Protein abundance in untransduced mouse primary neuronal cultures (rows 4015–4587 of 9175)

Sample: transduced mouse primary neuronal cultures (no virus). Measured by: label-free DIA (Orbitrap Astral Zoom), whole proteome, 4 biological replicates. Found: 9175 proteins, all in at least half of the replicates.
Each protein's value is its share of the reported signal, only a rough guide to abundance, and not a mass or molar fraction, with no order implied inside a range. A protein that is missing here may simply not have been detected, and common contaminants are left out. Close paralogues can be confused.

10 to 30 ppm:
gene name	protein name
Aaas	Aladin
Aamp	
Abcb6	ATP-binding cassette sub-family B member 6
Abcf2	ATP-binding cassette sub-family F member 2
Abcf3	ATP-binding cassette sub-family F member 3
Abhd4	(Lyso)-N-acylphosphatidylethanolamine lipase
Abi3bp	
Abracl	Costars family protein ABRACL
Acad11	Acyl-CoA dehydrogenase family member 11
Acbd5	Acyl-CoA-binding domain-containing protein 5
Acsbg1	Long-chain-fatty-acid--CoA ligase ACSBG1
Actr8	Actin-related protein 8
Acvr2a	Activin receptor type-2A
Acyp1	Acylphosphatase-1
Adam10	Disintegrin and metalloproteinase domain-containing protein 10
Adamts3	
Adck1	AarF domain-containing protein kinase 1
Adcy1	Adenylate cyclase type 1
Adcy5	Adenylate cyclase type 5
Adpgk	ADP-dependent glucokinase
Ahctf1	Protein ELYS
Ahsa2	Activator of 90 kDa heat shock protein ATPase homolog 2
Aig1	Androgen-induced gene 1 protein
Alkbh6	Probable RNA/DNA demethylase ALKBH6
Anapc7	Anaphase-promoting complex subunit 7
Ankhd1	
Ankrd27	Ankyrin repeat domain-containing protein 27
Ano10	Anoctamin-10
Anxa11	Annexin A11
Ap1g2	AP-1 complex subunit gamma-like 2
Ap1s2	AP-1 complex subunit sigma-2
Ap4e1	AP-4 complex subunit epsilon-1
Ap5z1	AP-5 complex subunit zeta-1
Apba2	Amyloid-beta A4 precursor protein-binding family A member 2
Arhgdib	Rho GDP-dissociation inhibitor 2
Arhgef40	Rho guanine nucleotide exchange factor 40
Arl10	ADP-ribosylation factor-like protein 10
Arl6	ADP-ribosylation factor-like protein 6
Armt1	Damage-control phosphatase ARMT1
Arpc5l	Actin-related protein 2/3 complex subunit 5-like protein
Arsb	Arylsulfatase B
Asph	Aspartyl/asparaginyl beta-hydroxylase
Asrgl1	Isoaspartyl peptidase/L-asparaginase
Ass1	Argininosuccinate synthase
Atg4b	Cysteine protease ATG4B
B3galt6	Beta-1,3-galactosyltransferase 6
Babam1	BRISC and BRCA1-A complex member 1
Bace1	Beta-secretase 1
Bag2	BAG family molecular chaperone regulator 2
Bak1	Bcl-2 homologous antagonist/killer
Bax	Apoptosis regulator BAX
Bbs2	BBSome complex member BBS2
Bcas3	BCAS3 microtubule associated cell migration factor
Bcl11b	B-cell lymphoma/leukemia 11B
Bicra	BRD4-interacting chromatin-remodeling complex-associated protein
Bmp1	Bone morphogenetic protein 1
Bmpr2	Bone morphogenetic protein receptor type-2
Bola2	BolA-like protein 2
Brd2	Bromodomain-containing protein 2
Brd9	Bromodomain-containing protein 9
Brinp1	BMP/retinoic acid-inducible neural-specific protein 1
Btaf1	
Btbd8	BTB/POZ domain-containing protein 8
C2cd5	C2 domain-containing protein 5
Cabin1	
Cacna1c	Voltage-dependent L-type calcium channel subunit alpha-1C
Cacng4	Voltage-dependent calcium channel gamma-4 subunit
Cacng8	Voltage-dependent calcium channel gamma-8 subunit
Camk1	Calcium/calmodulin-dependent protein kinase type 1
Camsap1	Calmodulin-regulated spectrin-associated protein 1
Cant1	Soluble calcium-activated nucleotidase 1
Castor2	Cytosolic arginine sensor for mTORC1 subunit 2
Ccdc25	Coiled-coil domain-containing protein 25
Ccdc85c	Coiled-coil domain-containing protein 85C
Ccz1	Vacuolar fusion protein CCZ1 homolog
Cd151	CD151 antigen
Cd9	CD9 antigen
Cdc42ep4	Cdc42 effector protein 4
Cdc5l	Cell division cycle 5-like protein
Cdh2	Cadherin-2
Cdh9	Cadherin-9
Cdk14	Cyclin-dependent kinase 14
Cdk9	Cyclin-dependent kinase 9
Cep131	Centrosomal protein of 131 kDa
Cfap418	Cilia- and flagella-associated protein 418
Chd2	Chromodomain-helicase-DNA-binding protein 2
Chd5	Chromodomain-helicase-DNA-binding protein 5
Chlsn	Cholesin
Chm	Rab proteins geranylgeranyltransferase component A 1
Chmp5	Charged multivesicular body protein 5
Chp1	Calcineurin B homologous protein 1
Ciao1	Probable cytosolic iron-sulfur protein assembly protein CIAO1
Cldnd1	Claudin domain-containing protein 1
Clec2l	C-type lectin domain family 2 member L
Clmp	CXADR-like membrane protein
Clpb	Mitochondrial disaggregase
Cluh	Clustered mitochondria protein homolog
Clvs2	Clavesin-2
Cmtm4	CKLF-like MARVEL transmembrane domain-containing protein 4
Cnn3	Calponin-3
Cnot10	CCR4-NOT transcription complex subunit 10
Cnot3	CCR4-NOT transcription complex subunit 3
Cnot7	CCR4-NOT transcription complex subunit 7
Cnp	2',3'-cyclic-nucleotide 3'-phosphodiesterase
Coa7	Cytochrome c oxidase assembly factor 7
Cog1	Conserved oligomeric Golgi complex subunit 1
Cog2	Conserved oligomeric Golgi complex subunit 2
Commd4	COMM domain-containing protein 4
Cpne6	Copine-6
Cps1	Carbamoyl-phosphate synthase [ammonia], mitochondrial
Cracd	Capping protein-inhibiting regulator of actin dynamics
Crnkl1	Crooked neck-like protein 1
Cstf3	Cleavage stimulation factor subunit 3
Ctcf	Transcriptional repressor CTCF
Ctu2	Cytoplasmic tRNA 2-thiolation protein 2
Cxcl14	C-X-C motif chemokine 14
Cyb5a	Cytochrome b5
Cyth3	Cytohesin-3
Daglb	Diacylglycerol lipase-beta
Dcun1d2	DCN1-like protein 2
Ddx24	ATP-dependent RNA helicase DDX24
Ddx41	Probable ATP-dependent RNA helicase DDX41
Degs1	Sphingolipid delta(4)-desaturase DES1
Dennd1a	DENN domain-containing protein 1A
Dennd4a	
Dgkd	Diacylglycerol kinase delta
Dgkg	Diacylglycerol kinase gamma
Dhrs7b	Dehydrogenase/reductase SDR family member 7B
Dhx29	ATP-dependent RNA helicase DHX29
Diaph2	Protein diaphanous homolog 2
Dlg1	Disks large homolog 1
Dmap1	DNA methyltransferase 1-associated protein 1
Dnajb12	DnaJ homolog subfamily B member 12
Dnajb4	DnaJ homolog subfamily B member 4
Dnajc10	DnaJ homolog subfamily C member 10
Dnajc2	DnaJ homolog subfamily C member 2
Dnajc8	DnaJ homolog subfamily C member 8
Dnmt1	DNA (cytosine-5)-methyltransferase 1
Dock9	Dedicator of cytokinesis protein 9
Dolk	Dolichol kinase
Dtnbp1	Dysbindin
Dus2	tRNA-dihydrouridine(20) synthase [NAD(P)+]-like
Dynlt1	Dynein light chain Tctex-type 1
Ech1	Delta(3,5)-Delta(2,4)-dienoyl-CoA isomerase, mitochondrial
Echdc1	Ethylmalonyl-CoA decarboxylase
Efl1	Elongation factor-like GTPase 1
Efnb1	Ephrin-B1
Efnb2	Ephrin-B2
Ehmt2	Histone-lysine N-methyltransferase EHMT2
Eif1	Eukaryotic translation initiation factor 1
Enpp4	Bis(5'-adenosyl)-triphosphatase enpp4
Entpd3	Ectonucleoside triphosphate diphosphohydrolase 3
Entpd6	Ectonucleoside triphosphate diphosphohydrolase 6
Epb41	Protein 4.1
Ess2	Splicing factor ESS-2 homolog
Etv6	Transcription factor ETV6
Exosc3	Exosome complex component RRP40
Exosc7	Exosome complex exonuclease RRP42
Exosc9	Exosome complex component RRP45
Ezh1	Histone-lysine N-methyltransferase EZH1
Faim	Fas apoptotic inhibitory molecule 1
Fam241b	Protein FAM241B
Fbxl18	
Fbxl20	F-box/LRR-repeat protein 20
Fbxo22	F-box only protein 22
Fdx1	Adrenodoxin, mitochondrial
Fdxr	NADPH:adrenodoxin oxidoreductase, mitochondrial
Fen1	Flap endonuclease 1
Fgf13	Fibroblast growth factor 13
Fgfr1	Fibroblast growth factor receptor 1
Fip1l1	Pre-mRNA 3'-end-processing factor FIP1
Fjx1	Four-jointed box protein 1
Flcn	Folliculin
Flrt2	Leucine-rich repeat transmembrane protein FLRT2
Fn3krp	Ketosamine-3-kinase
Fubp3	
Fuca2	Plasma alpha-L-fucosidase
Gabra1	Gamma-aminobutyric acid receptor subunit alpha-1
Gal3st3	Galactose-3-O-sulfotransferase 3
Gale	UDP-glucose 4-epimerase
Gba2	Non-lysosomal glucosylceramidase
Gcdh	Glutaryl-CoA dehydrogenase, mitochondrial
Gclm	Glutamate--cysteine ligase regulatory subunit
Gdpd5	Glycerophosphodiester phosphodiesterase domain-containing protein 5
Glipr2	Golgi-associated plant pathogenesis-related protein 1
Gm2a	Ganglioside GM2 activator
Gmppa	Mannose-1-phosphate guanylyltransferase regulatory subunit alpha
Gng3	Guanine nucleotide-binding protein G(I)/G(S)/G(O) subunit gamma-3
Gng7	Guanine nucleotide-binding protein G(I)/G(S)/G(O) subunit gamma-7
Gnpda1	Glucosamine-6-phosphate deaminase 1
Golm2	Protein GOLM2
Gpkow	G-patch domain and KOW motifs-containing protein
Gria4	Glutamate receptor 4
Grid1	Glutamate receptor ionotropic, delta-1
Grm2	Metabotropic glutamate receptor 2
Grm3	Metabotropic glutamate receptor 3
Grm4	Metabotropic glutamate receptor 4
Gtdc1	tRNA-queuosine alpha-mannosyltransferase
Gys1	Glycogen [starch] synthase, muscle
Haghl	Hydroxyacylglutathione hydrolase-like protein
Hap1	Huntingtin-associated protein 1
Hax1	HCLS1-associated protein X-1
Hcn1	Potassium/sodium hyperpolarization-activated cyclic nucleotide-gated channel 1
Hcn2	Potassium/sodium hyperpolarization-activated cyclic nucleotide-gated channel 2
Hdac5	Histone deacetylase 5
Hectd3	E3 ubiquitin-protein ligase HECTD3
Helz	Probable helicase with zinc finger domain
Hgh1	Protein HGH1 homolog
Hikeshi	Protein Hikeshi
Hook1	Protein Hook homolog 1
Hpca	Neuron-specific calcium-binding protein hippocalcin
Hycc2	Hyccin 2
Ibtk	Inhibitor of Bruton tyrosine kinase
Ift122	Intraflagellar transport protein 122 homolog
Iglon5	IgLON family member 5
Igsf9b	Protein turtle homolog B
Ildr2	Immunoglobulin-like domain-containing receptor 2
Inhca	Inhibitor of carbonic anhydrase
Ints2	Integrator complex subunit 2
Ints6	Integrator complex subunit 6
Iqsec3	IQ motif and SEC7 domain-containing protein 3
Irf3	Interferon regulatory factor 3
Irs2	Insulin receptor substrate 2
Isoc2b	Isochorismatase domain-containing protein 2B
Isyna1	Inositol-3-phosphate synthase 1
Itch	E3 ubiquitin-protein ligase Itchy
Itga3	Integrin alpha-3
Itgav	Integrin alpha-V
Katnal1	Katanin p60 ATPase-containing subunit A-like 1
Kbtbd2	Kelch repeat and BTB domain-containing protein 2
Kcmf1	E3 ubiquitin-protein ligase KCMF1
Kctd16	BTB/POZ domain-containing protein KCTD16
Kdm4a	Lysine-specific demethylase 4A
Kiaa1549	UPF0606 protein KIAA1549
Klhl15	Kelch-like protein 15
Klhl22	Kelch-like protein 22
Klhl42	Kelch-like protein 42
L2hgdh	L-2-hydroxyglutarate dehydrogenase, mitochondrial
Lamtor2	Ragulator complex protein LAMTOR2
Lbr	Delta(14)-sterol reductase LBR
Lhfpl6	LHFPL tetraspan subfamily member 6 protein
Lhpp	Phospholysine phosphohistidine inorganic pyrophosphate phosphatase
Lig1	DNA ligase 1
Limd2	LIM domain-containing protein 2
Lin7b	Protein lin-7 homolog B
Lingo3	Leucine-rich repeat and immunoglobulin-like domain-containing nogo receptor-interacting protein 3
Lmcd1	LIM and cysteine-rich domains protein 1
Lmf2	Lipase maturation factor 2
Lmo3	LIM domain only protein 3
Lonrf2	
Lpcat4	Lysophospholipid acyltransferase LPCAT4
Lpgat1	Acyl-CoA:lysophosphatidylglycerol acyltransferase 1
Lrrc20	Leucine-rich repeat-containing protein 20
Lsm11	U7 snRNA-associated Sm-like protein LSm11
Ltn1	E3 ubiquitin-protein ligase listerin
Lurap1	Leucine rich adaptor protein 1
Lxn	Latexin
Lyset	Lysosomal enzyme trafficking factor
Macrod1	ADP-ribose glycohydrolase MACROD1
Magi2	Membrane-associated guanylate kinase, WW and PDZ domain-containing protein 2
Magt1	Dolichyl-diphosphooligosaccharide--protein glycosyltransferase subunit MAGT1
Man1b1	Endoplasmic reticulum mannosyl-oligosaccharide 1,2-alpha-mannosidase
Man2c1	Alpha-mannosidase 2C1
Map2k7	Dual specificity mitogen-activated protein kinase kinase 7
Map3k20	Mitogen-activated protein kinase kinase kinase 20
Map3k5	Mitogen-activated protein kinase kinase kinase 5
Map4k5	Mitogen-activated protein kinase kinase kinase kinase 5
Maz	Myc-associated zinc finger protein
Mcm5	DNA replication licensing factor MCM5
Mcoln1	Mucolipin-1
Mctp1	Multiple C2 and transmembrane domain-containing protein 1
Mcur1	Mitochondrial calcium uniporter regulator 1
Mdc1	Mediator of DNA damage checkpoint protein 1
Med17	Mediator of RNA polymerase II transcription subunit 17
Med24	Mediator of RNA polymerase II transcription subunit 24
Mepce	7SK snRNA methylphosphate capping enzyme
Mettl1	tRNA (guanine-N(7)-)-methyltransferase
Mfsd3	Major facilitator superfamily domain-containing protein 3
Mfsd9	Major facilitator superfamily domain-containing protein 9
Mgrn1	E3 ubiquitin-protein ligase MGRN1
Micu1	Calcium uptake protein 1, mitochondrial
Micu3	Calcium uptake protein 3, mitochondrial
Mindy1	Ubiquitin carboxyl-terminal hydrolase MINDY-1
Mkrn2	E3 ubiquitin-protein ligase makorin-2
Mlst8	Target of rapamycin complex subunit LST8
Mon1b	Vacuolar fusion protein MON1 homolog B
Morn4	MORN repeat-containing protein 4
Mrpl33	Large ribosomal subunit protein bL33m
Mrpl43	Large ribosomal subunit protein mL43
Mrpl48	Large ribosomal subunit protein mL48
Mrps18a	Large ribosomal subunit protein mL66
Mrps18b	Small ribosomal subunit protein mS40
Msh6	DNA mismatch repair protein Msh6
Msn	Moesin
Msra	Mitochondrial peptide methionine sulfoxide reductase
Mtap	S-methyl-5'-thioadenosine phosphorylase
Mtcl2	Microtubule cross-linking factor 2
Mterf4	Transcription termination factor 4, mitochondrial
Mtmr1	Phosphatidylinositol-3-phosphate phosphatase MTMR1
Mtmr3	Phosphatidylinositol-3,5-bisphosphate 3-phosphatase MTMR3
Mtpap	Poly(A) RNA polymerase, mitochondrial
Mtss1	Protein MTSS 1
Mul1	Mitochondrial ubiquitin ligase activator of NFKB 1
Myo3b	Myosin-IIIb
Nadk2	NAD kinase 2, mitochondrial
Naglu	
Nanp	N-acylneuraminate-9-phosphatase
Nbas	
Nck2	Cytoplasmic protein NCK2
Ncs1	Neuronal calcium sensor 1
Ndel1	Nuclear distribution protein nudE-like 1
Ndfip1	NEDD4 family-interacting protein 1
Ndfip2	NEDD4 family-interacting protein 2
Ndufa2	NADH dehydrogenase [ubiquinone] 1 alpha subcomplex subunit 2
Nell2	Protein kinase C-binding protein NELL2
Nfix	Nuclear factor 1 X-type
Nfxl1	
Nherf1	Na(+)/H(+) exchange regulatory cofactor NHE-RF1
Nhp2	H/ACA ribonucleoprotein complex subunit 2
Nkiras2	NF-kappa-B inhibitor-interacting Ras-like protein 2
Noc2l	Nucleolar complex protein 2 homolog
Nol4	Nucleolar protein 4
Nop14	Nucleolar protein 14
Nop2	28S rRNA (cytosine-C(5))-methyltransferase
Nrm	Nurim
Nubpl	Iron-sulfur cluster transfer protein NUBPL
Nudcd1	NudC domain-containing protein 1
Nufip2	FMR1-interacting protein NUFIP2
Nup153	Nuclear pore complex protein Nup153
Nup160	Nuclear pore complex protein Nup160
Nup188	Nucleoporin NUP188
Nyap2	Neuronal tyrosine-phosphorylated phosphoinositide-3-kinase adapter 2
Ogfrl1	Opioid growth factor receptor-like protein 1
Ormdl3	ORM1-like protein 3
Osgep	tRNA N6-adenosine threonylcarbamoyltransferase
Otud6b	Deubiquitinase OTUD6B
P33monox	Putative monooxygenase p33MONOX
Pak5	Serine/threonine-protein kinase PAK 5
Palm3	Paralemmin-3
Pbx1	Pre-B-cell leukemia transcription factor 1
Pcbp4	Poly(rC)-binding protein 4
Pcdha9	Protocadherin alpha-9
Pcdhb11	
Pcdhga11	
Pcsk2	Neuroendocrine convertase 2
Pcyt1a	Choline-phosphate cytidylyltransferase A
Pdap1	28 kDa heat- and acid-stable phosphoprotein
Pdk1	[Pyruvate dehydrogenase (acetyl-transferring)] kinase isozyme 1, mitochondrial
Pfkfb2	6-phosphofructo-2-kinase/fructose-2,6-bisphosphatase 2
Pgbd5	PiggyBac transposable element-derived protein 5
Phf12	PHD finger protein 12
Phf14	PHD finger protein 14
Phkg2	Phosphorylase b kinase gamma catalytic chain, liver/testis isoform
Pik3ca	Phosphatidylinositol 4,5-bisphosphate 3-kinase catalytic subunit alpha isoform
Pik3cb	Phosphatidylinositol 4,5-bisphosphate 3-kinase catalytic subunit beta isoform
Pik3cd	Phosphatidylinositol 4,5-bisphosphate 3-kinase catalytic subunit delta isoform
Pip4k2c	Phosphatidylinositol 5-phosphate 4-kinase type-2 gamma
Pisd	Phosphatidylserine decarboxylase proenzyme, mitochondrial
Pitpnm3	Membrane-associated phosphatidylinositol transfer protein 3
Pla2g15	Lysosomal phospholipase A and acyltransferase
Plekha5	
Plekho1	Pleckstrin homology domain-containing family O member 1
Plppr5	Phospholipid phosphatase-related protein type 5
Plrg1	Pleiotropic regulator 1
Pnkd	Probable thioesterase PNKD
Pnpt1	Polyribonucleotide nucleotidyltransferase 1, mitochondrial
Pogz	Pogo transposable element with ZNF domain
Polb	DNA polymerase beta
Pold1	DNA polymerase delta catalytic subunit
Polr2c	DNA-directed RNA polymerase II subunit RPB3
Pou3f3	POU domain, class 3, transcription factor 3
Ppfia1	
Ppfia4	
Ppp1r12b	Protein phosphatase 1 regulatory subunit 12B
Ppp2r2b	Serine/threonine-protein phosphatase 2A 55 kDa regulatory subunit B beta isoform
Prelid3a	PRELI domain containing protein 3A
Prickle2	Prickle-like protein 2
Prkab2	5'-AMP-activated protein kinase subunit beta-2
Prmt7	Protein arginine N-methyltransferase 7
Prrt3	Proline-rich transmembrane protein 3
Psme4	Proteasome activator complex subunit 4
Psmf1	Proteasome inhibitor PI31 subunit
Ptms	Parathymosin
Ptp4a1	Protein tyrosine phosphatase type IVA 1
Ptpra	Receptor-type tyrosine-protein phosphatase alpha
Ptprg	Receptor-type tyrosine-protein phosphatase gamma
Ptprz1	Receptor-type tyrosine-protein phosphatase zeta
Pum3	Pumilio homolog 3
Pwwp3a	PWWP domain-containing DNA repair factor 3A
Qrich1	Transcriptional regulator QRICH1
Rab30	Ras-related protein Rab-30
Rab3ip	Rab-3A-interacting protein
Rab40c	Ras-related protein Rab-40C
Rabep2	Rab GTPase-binding effector protein 2
Rabgap1l	Rab GTPase-activating protein 1-like
Rabl2	Rab-like protein 2A
Radil	Ras-associating and dilute domain-containing protein
Rap1gap2	Rap1 GTPase-activating protein 2
Raver1	Ribonucleoprotein PTB-binding 1
Rbm15	RNA-binding protein 15
Rbm22	Pre-mRNA-splicing factor RBM22
Rbm5	RNA-binding protein 5
Rc3h1	Roquin-1
Rcan1	Calcipressin-1
Recql	ATP-dependent DNA helicase Q1
Rfk	Riboflavin kinase
Rgs8	Regulator of G-protein signaling 8
Ric8b	Chaperone Ric-8B
Rilpl1	RILP-like protein 1
Rit2	GTP-binding protein Rit2
Rmnd5a	E3 ubiquitin-protein ligase RMND5A
Rnf121	E3 ubiquitin ligase Rnf121
Rnft2	RING finger and transmembrane domain-containing protein 2
Rpf2	Ribosome production factor 2 homolog
Rps6ka1	Ribosomal protein S6 kinase alpha-1
Rps6ka6	Ribosomal protein S6 kinase alpha-6
Rpusd3	Mitochondrial mRNA pseudouridine synthase Rpusd3
Rrp9	U3 small nucleolar RNA-interacting protein 2
Rrs1	Ribosome biogenesis regulatory protein homolog
Rufy1	RUN and FYVE domain-containing protein 1
Sap130	Histone deacetylase complex subunit SAP130
Saraf	Store-operated calcium entry-associated regulatory factor
Scaf4	SR-related and CTD-associated factor 4
Scaf8	SR-related and CTD-associated factor 8
Scamp2	Secretory carrier-associated membrane protein 2
Scfd2	Sec1 family domain-containing protein 2
Scg2	Secretogranin-2
Scn2b	Sodium channel regulatory subunit beta-2
Sec24a	Protein transport protein Sec24A
Sec24d	
Selenon	Selenoprotein N
Serac1	Protein SERAC1
Setd1b	Histone-lysine N-methyltransferase SETD1B
Sgsm2	Small G protein signaling modulator 2
Sh3bp4	SH3 domain-binding protein 4
Sh3pxd2b	SH3 and PX domain-containing protein 2B
Shroom2	Protein Shroom2
Sin3a	Paired amphipathic helix protein Sin3a
Skic2	Superkiller complex protein 2
Slc12a2	Solute carrier family 12 member 2
Slc16a2	Monocarboxylate transporter 8
Slc17a7	Vesicular glutamate transporter 1
Slc24a4	Sodium/potassium/calcium exchanger 4
Slc25a16	Solute carrier family 25 member 16
Slc25a29	Mitochondrial basic amino acids transporter
Slc29a4	Equilibrative nucleoside transporter 4
Slc30a1	Proton-coupled zinc antiporter SLC30A1
Slc30a7	Zinc transporter 7
Slc35f1	Solute carrier family 35 member F1
Slc35f6	Solute carrier family 35 member F6
Slc38a1	Sodium-coupled neutral amino acid symporter 1
Slc38a7	Sodium-coupled neutral amino acid transporter 7
Slc44a2	Choline transporter-like protein 2
Slc6a7	Sodium-dependent proline transporter
Slirp	SRA stem-loop-interacting RNA-binding protein, mitochondrial
Slmap	Sarcolemmal membrane-associated protein
Smchd1	Structural maintenance of chromosomes flexible hinge domain-containing protein 1
Smim7	Small integral membrane protein 7
Snta1	Alpha-1-syntrophin
Snx5	Sorting nexin-5
Sorbs2	Sorbin and SH3 domain-containing protein 2
Sorcs1	VPS10 domain-containing receptor SorCS1
Spg21	Maspardin
Spon1	Spondin-1
Spryd7	SPRY domain-containing protein 7
Sptlc2	Serine palmitoyltransferase 2
Sqle	Squalene monooxygenase
Sri	Sorcin
Srpk1	SRSF protein kinase 1
Ssu72	RNA polymerase II subunit A C-terminal domain phosphatase SSU72
St8sia2	Alpha-2,8-sialyltransferase 8B
Stat3	Signal transducer and activator of transcription 3
Stk11	Serine/threonine-protein kinase STK11
Stk24	Serine/threonine-protein kinase 24
Stk38l	Serine/threonine-protein kinase 38-like
Stk4	Serine/threonine-protein kinase 4
Stn1	CST complex subunit STN1
Sts	Steryl-sulfatase
Stx16	Syntaxin-16
Stxbp6	Syntaxin-binding protein 6
Suclg2	Succinate--CoA ligase [GDP-forming] subunit beta, mitochondrial
Suox	Sulfite oxidase, mitochondrial
Sv2c	Synaptic vesicle glycoprotein 2C
Sybu	Syntabulin
Syt6	Synaptotagmin-6
Taok3	Serine/threonine-protein kinase TAO3
Tax1bp1	Tax1-binding protein 1 homolog
Tbpl1	TATA box-binding protein-like 1
Tcaf1	TRPM8 channel-associated factor 1
Tcf25	Ribosome quality control complex subunit TCF25
Tenm3	Teneurin-3
Tex264	Testis-expressed protein 264 homolog
Tfam	Transcription factor A, mitochondrial
Tgfbrap1	Transforming growth factor-beta receptor-associated protein 1
Thoc6	THO complex subunit 6 homolog
Timm10	Mitochondrial import inner membrane translocase subunit Tim10
Tk2	Thymidine kinase 2, mitochondrial
Tll1	Tolloid-like protein 1
Tmcc1	Transmembrane and coiled-coil domains protein 1
Tmcc2	Transmembrane and coiled-coil domains protein 2
Tmco6	Transmembrane and coiled-coil domain-containing protein 6
Tmem126b	Complex I assembly factor TMEM126B, mitochondrial
Tmem165	Putative divalent cation/proton antiporter TMEM165
Tmem18	Transmembrane protein 18
Tmem205	Transmembrane protein 205
Tmem230	Transmembrane protein 230
Tmem245	Transmembrane protein 245
Tmem38a	Trimeric intracellular cation channel type A
Tmem50b	Transmembrane protein 50B
Tmem68	DGAT1/2-independent enzyme synthesizing storage lipids
Tmem9b	Transmembrane protein 9B
Tmod1	Tropomodulin-1
Tmtc3	Protein O-mannosyl-transferase TMTC3
Tnrc6c	Trinucleotide repeat-containing gene 6C protein
Tom1	Target of Myb1 membrane trafficking protein
Tppp3	Tubulin polymerization-promoting protein family member 3
Tprkb	EKC/KEOPS complex subunit Tprkb
Traf3	TNF receptor-associated factor 3
Trmt10c	tRNA methyltransferase 10 homolog C
Trmt112	Multifunctional methyltransferase subunit TRM112-like protein
Tsc1	Hamartin
Tsc2	Tuberin
Tst	Thiosulfate sulfurtransferase
Ttc38	Tetratricopeptide repeat protein 38
Tub	Tubby protein
Txn2	Thioredoxin, mitochondrial
Ubash3b	Ubiquitin-associated and SH3 domain-containing protein B
Ubp1	Upstream-binding protein 1
Ubr2	E3 ubiquitin-protein ligase UBR2
Ubr3	E3 ubiquitin-protein ligase UBR3
Ubr5	E3 ubiquitin-protein ligase UBR5
Ubxn1	UBX domain-containing protein 1
Ubxn4	UBX domain-containing protein 4
Ufm1	Ubiquitin-fold modifier 1
Upf2	Regulator of nonsense transcripts 2
Uros	Uroporphyrinogen-III synthase
Usf2	Upstream stimulatory factor 2
Usp39	Ubiquitin carboxyl-terminal hydrolase 39
Usp46	Ubiquitin carboxyl-terminal hydrolase 46
Usp48	Ubiquitin carboxyl-terminal hydrolase 48
Utp18	U3 small nucleolar RNA-associated protein 18 homolog
Utp20	Small subunit processome component 20 homolog
Utp25	U3 small nucleolar RNA-associated protein 25 homolog
Utrn	
Uxs1	UDP-glucuronic acid decarboxylase 1
Vezt	Vezatin
Vps4b	Vacuolar protein sorting-associated protein 4B
Vps9d1	VPS9 domain-containing protein 1
Wac	WW domain-containing adapter protein with coiled-coil
Washc1	WASH complex subunit 1
Wdr12	Ribosome biogenesis protein WDR12
Wdr54	WD repeat-containing protein 54
Wdr59	GATOR2 complex protein WDR59
Wnk1	Serine/threonine-protein kinase WNK1
Wnk3	Serine/threonine-protein kinase WNK3
Wsb2	WD repeat and SOCS box-containing protein 2
Xkr7	XK-related protein 7
Xpr1	
Yif1a	Protein YIF1A
Yipf6	Protein YIPF6
Ythdf3	YTH domain-containing family protein 3
Zbtb18	Zinc finger and BTB domain-containing protein 18
Zc3h11a	Zinc finger CCCH domain-containing protein 11A
Zfp512b	Zinc finger protein 512B
Zftraf1	Zinc finger TRAF-type-containing protein 1
Zfyve27	Protrudin
Zfyve9	
Znf148	Zinc finger protein 148
Znf330	Zinc finger protein 330
Znf385a	Zinc finger protein 385A
Znf687	Zinc finger protein 687
Zng1	Zinc-regulated GTPase metalloprotein activator 1
Znhit6	Box C/D snoRNA protein 1